== LOC100799921 Ketol-acid reductoisomerase, Glycine max ==

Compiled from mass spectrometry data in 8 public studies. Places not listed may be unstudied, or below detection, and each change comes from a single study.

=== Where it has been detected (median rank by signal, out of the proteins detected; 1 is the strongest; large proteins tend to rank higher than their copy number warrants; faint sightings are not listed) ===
  root [#94 of 5500 (1 study)]
  miso (microbial community with Glycine max) [#140 of 1200 (1 study)]
  alternative protein food [#310 of 4300 (1 study)]
  seed [#390 of 3500 (1 study)]
  tofu [#320 of 1300 (1 study)]
  leaf [#470 of 1900 (3 studies, 130 to 2200)]
  leaf (Glycine max with Tetranychus urticae) [#380 of 840 (1 study)]
  radicle [#1500 of 3100 (1 study)]